Streptococcus pyogenes strain 5448: proteome after 2 h in pooled human serum versus RPMI 1640

The invasive clinical isolate 5448 of Streptococcus pyogenes (group A streptococcus) was grown overnight in brain heart infusion broth. Cells were then moved for 2 h either into pooled human serum, as a model of the bloodstream during sepsis, or into RPMI 1640 medium as the reference. Whole-cell proteins were measured by label-free SWATH mass spectrometry.

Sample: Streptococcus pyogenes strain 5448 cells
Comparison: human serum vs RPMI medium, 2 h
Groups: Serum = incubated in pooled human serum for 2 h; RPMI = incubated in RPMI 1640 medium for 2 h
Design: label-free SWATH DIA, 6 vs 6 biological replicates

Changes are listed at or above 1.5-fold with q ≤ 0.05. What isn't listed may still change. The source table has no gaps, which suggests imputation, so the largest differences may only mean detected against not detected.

Of 1118 proteins tested, 60 were higher and 70 lower in “Serum” than in “RPMI”.

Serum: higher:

| Gene or accession | Name | Fold change |
| --- | --- | --- |
| WP_002995374.1 | ABC transporter ATP-binding protein | 320× |
| WP_010922532.1 | RNA methyltransferase | 85× |
| WP_002994668.1 | low molecular weight phosphotyrosine protein phosphatase | 13× |
| WP_002988233.1 | formate C-acetyltransferase | 6.6× |
| WP_010922150.1 | glycerophosphodiester phosphodiesterase | 6.2× |
| WP_010922366.1 | ABC transporter ATP-binding protein | 4.1× |
| WP_010922773.1 | DNA mismatch repair protein MutS | 3.9× |
| WP_010922180.1 | orotate phosphoribosyltransferase | 3.6× |
| WP_002986113.1 | epoxyqueuosine reductase QueH | 3.5× |
| WP_004218947.1 | aspartate carbamoyltransferase | 2.9× |
| WP_010922721.1 | streptodornase B | 2.7× |
| WP_010922191.1 |  | 2.6× |
| WP_010922437.1 | 1-acyl-sn-glycerol-3-phosphate acyltransferase | 2.5× |
| WP_047343334.1 | lysis inhibitor protein | 2.4× |
| WP_010921956.1 | hypothetical protein | 2.4× |
| WP_010921884.1 | SEC10/PgrA surface exclusion domain-containing protein | 2.3× |
| WP_002985894.1 | segregation/condensation protein B | 2.3× |
| WP_010922720.1 | cysteine proteinase exotoxin SpeB | 2.2× |
| WP_011017885.1 | hypothetical protein | 2.2× |
| M6_Spy1614 | Uncharacterized protein Spy1614 | 2.2× |
| WP_010922297.1 | ABC transporter ATP-binding protein | 2.2× |
| WP_002983735.1 | shikimate dehydrogenase | 2.2× |
| WP_010921773.1 | amidophosphoribosyltransferase | 2.1× |
| WP_002993300.1 | helix-turn-helix transcriptional regulator | 2.1× |
| WP_047343330.1 | bifunctional folylpolyglutamate synthase/dihydrofolate synthase | 2× |
| WP_010921923.1 | pyruvate formate lyase-activating protein | 2× |
| WP_002983521.1 | tagatose-bisphosphate aldolase | 2× |
| WP_002985912.1 | HD domain-containing protein | 1.9× |
| WP_011285444.1 | PRD domain-containing protein | 1.9× |
| WP_011285458.1 | SDR family NAD(P)-dependent oxidoreductase | 1.9× |
| WP_010922192.1 | DnaD domain-containing protein | 1.9× |
| WP_011285734.1 | DUF3013 family protein | 1.8× |
| WP_010922116.1 | diacylglycerol kinase family lipid kinase | 1.8× |
| WP_010922312.1 | ribosome biogenesis GTPase YlqF | 1.8× |
| WP_011285480.1 | cysteine desulfurase | 1.8× |
| WP_010921954.1 | bifunctional UDP-N-acetylglucosamine diphosphorylase/glucosamine-1-phosphate N-acetyltransferase GlmU | 1.8× |
| WP_002984720.1 | acid phosphatase AphA | 1.8× |
| WP_002994152.1 | SsrA-binding protein SmpB | 1.8× |
| WP_010922299.1 | GMP reductase | 1.7× |
| WP_002984547.1 | lipoate--protein ligase family protein | 1.7× |
| WP_010921802.1 | class I SAM-dependent methyltransferase | 1.7× |
| WP_010922489.1 | ATP-dependent Clp protease ATP-binding subunit | 1.7× |
| WP_011285676.1 | helix-turn-helix transcriptional regulator | 1.7× |
| WP_010921763.1 | redox-regulated ATPase YchF | 1.6× |
| WP_010922413.1 | DNA polymerase III subunit gamma/tau | 1.6× |
| WP_002982955.1 | DUF536 domain-containing protein | 1.6× |
| rpmG | Large ribosomal subunit protein bL33 | 1.6× |
| WP_010922115.1 | NAD-dependent DNA ligase LigA | 1.6× |
| WP_010922696.1 | PTS glucose transporter subunit IIABC | 1.6× |
| rpmA | Large ribosomal subunit protein bL27 | 1.6× |
| WP_002989678.1 | tRNA pseudouridine(55) synthase TruB | 1.6× |
| WP_002986023.1 | Fe-S cluster assembly ATPase SufC | 1.6× |
| WP_010922377.1 | GntR family transcriptional regulator | 1.6× |
| WP_010921977.1 | DUF853 domain-containing protein | 1.5× |
| WP_010922605.1 | pyridoxal phosphate-dependent aminotransferase | 1.5× |
| WP_010922035.1 | LacI family transcriptional regulator | 1.5× |
| WP_010921909.1 | GNAT family N-acetyltransferase | 1.5× |
| WP_002987925.1 | ParB-like nuclease domain-containing protein | 1.5× |
| WP_010922672.1 | SseB family protein | 1.5× |
| WP_011285585.1 | hypothetical protein | 1.5× |

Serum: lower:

| Id | Description | Fold change |
| --- | --- | --- |
| WP_010921813.1 | FCT-2 pilus minor pilin FctB | 5× |
| WP_002983552.1 | hypothetical protein | 4.1× |
| WP_002991836.1 | ABC transporter permease | 4× |
| WP_002992417.1 | amino acid ABC transporter permease | 4× |
| WP_011285347.1 | bifunctional acetaldehyde-CoA/alcohol dehydrogenase | 3.9× |
| WP_011285577.1 | siphovirus Gp157 family protein | 3.3× |
| WP_010922331.1 | citrate lyase holo-[acyl-carrier protein] synthase | 3.2× |
| WP_011284879.1 | hypothetical protein | 3.1× |
| WP_003050130.1 | F0F1 ATP synthase subunit A | 3.1× |
| WP_002988620.1 | acetyl-CoA carboxylase biotin carboxyl carrier protein | 3.1× |
| WP_002983750.1 | DUF1912 family protein | 3.1× |
| WP_002984216.1 | D-alanine--poly(phosphoribitol) ligase subunit DltC | 2.9× |
| WP_002983360.1 | PTS mannose/fructose/sorbose transporter subunit IIC | 2.9× |
| WP_002983142.1 | 30S ribosomal protein S18 | 2.7× |
| WP_002984124.1 | diaminopimelate epimerase | 2.7× |
| WP_002989626.1 | alkylphosphonate utilization protein | 2.6× |
| WP_002982219.1 | anaerobic ribonucleoside-triphosphate reductase activating protein | 2.3× |
| WP_002993558.1 | hypothetical protein | 2.3× |
| WP_010922598.1 | enoyl-CoA hydratase | 2.3× |
| WP_002985525.1 | FtsW/RodA/SpoVE family cell cycle protein | 2.3× |
| WP_002989837.1 | AI-2E family transporter | 2.2× |
| WP_010922718.1 | efflux RND transporter periplasmic adaptor subunit | 2.2× |
| WP_010922343.1 | NAD-dependent deacetylase | 2.2× |
| WP_002985692.1 | DUF979 domain-containing protein | 2.2× |
| WP_002985048.1 | PTS transporter subunit IIC | 2.2× |
| WP_010922434.1 | superoxide dismutase | 2.2× |
| WP_002984844.1 | PTS mannose/fructose/sorbose/N-acetylgalactosamine transporter subunit IIC | 2.2× |
| WP_002991828.1 | ribosome biogenesis GTPase YqeH | 2.2× |
| WP_002986656.1 | 50S ribosomal protein L23 | 2.1× |
| WP_002991432.1 | CDP-diacylglycerol--glycerol-3-phosphate 3-phosphatidyltransferase | 2.1× |
| WP_000812013.1 | ABC transporter ATP-binding protein | 2.1× |
| WP_002988861.1 | isoprenylcysteine carboxyl methyltransferase | 2.1× |
| WP_002984457.1 | amino acid ABC transporter ATP-binding protein | 2.1× |
| WP_002983840.1 | DUF910 family protein | 2× |
| WP_002989831.1 | cysteine desulfurase | 2× |
| WP_002982760.1 | PTS lactose/cellobiose transporter subunit IIA | 1.9× |
| WP_002983920.1 | DNA-binding protein HU | 1.9× |
| WP_002982334.1 | hypothetical protein | 1.9× |
| WP_002992274.1 | NupC/NupG family nucleoside CNT transporter | 1.9× |
| WP_002990394.1 | transporter substrate-binding domain-containing protein | 1.9× |
| WP_002984807.1 | response regulator transcription factor | 1.9× |
| WP_002986618.1 | preprotein translocase subunit SecY | 1.9× |
| WP_002988881.1 | ABC transporter ATP-binding protein | 1.9× |
| WP_011285474.1 | neutral zinc metallopeptidase | 1.9× |
| WP_002984857.1 | YbbR-like domain-containing protein | 1.9× |
| WP_000440811.1 | 30S ribosomal protein S17 | 1.8× |
| WP_011285698.1 | transcription antitermination factor NusB | 1.8× |
| WP_002982507.1 | CsbD family protein | 1.8× |
| WP_002984641.1 | sortase | 1.8× |
| WP_002989935.1 | PTS sugar transporter subunit IIA | 1.8× |
| WP_011285356.1 | DUF4479 domain-containing protein | 1.7× |
| WP_020750251.1 |  | 1.7× |
| WP_010922668.1 | hypothetical protein | 1.7× |
| WP_002989989.1 | esterase family protein | 1.7× |
| WP_002990299.1 | large conductance mechanosensitive channel protein MscL | 1.7× |
| WP_003050138.1 | F0F1 ATP synthase subunit epsilon | 1.7× |
| WP_010921965.1 | LysM peptidoglycan-binding domain-containing protein | 1.7× |
| WP_002995878.1 | cell division protein SepF | 1.7× |
| WP_002982339.1 | RidA family protein | 1.7× |
| WP_010922750.1 | Gfo/Idh/MocA family oxidoreductase | 1.7× |
| WP_002989835.1 | gamma-glutamyl-gamma-aminobutyrate hydrolase family protein | 1.6× |
| WP_010922298.1 | ABC transporter permease/substrate-binding protein | 1.6× |
| WP_010922441.1 | UDP-N-acetylmuramoyl-tripeptide--D-alanyl-D-alanine ligase | 1.6× |
| WP_011285697.1 | PTS beta-glucoside transporter subunit IIBCA | 1.5× |
| WP_010922541.1 | primosomal protein N' | 1.5× |
| WP_010922372.1 | amino acid ABC transporter substrate-binding protein | 1.5× |
| WP_010921786.1 | 50S ribosomal protein L24 | 1.5× |
| WP_002989701.1 | BMP family ABC transporter substrate-binding protein | 1.5× |
| WP_002984478.1 | Asp23/Gls24 family envelope stress response protein | 1.5× |
| WP_010921794.1 | tyrosine--tRNA ligase | 1.5× |

Proteins higher in serum include pyruvate formate-lyase (formate C-acetyltransferase) and its activating enzyme, and the pyrimidine biosynthesis enzymes orotate phosphoribosyltransferase and aspartate carbamoyltransferase. The lipid synthesis enzyme 1-acyl-sn-glycerol-3-phosphate acyltransferase is also higher. The bifunctional acetaldehyde-CoA/alcohol dehydrogenase and several sugar phosphotransferase transporter subunits are lower in serum. The largest ratios, in the tens- to hundreds-fold range, are unusually large for this method and probably involve proteins that are barely detected in RPMI, so their size should not be taken literally.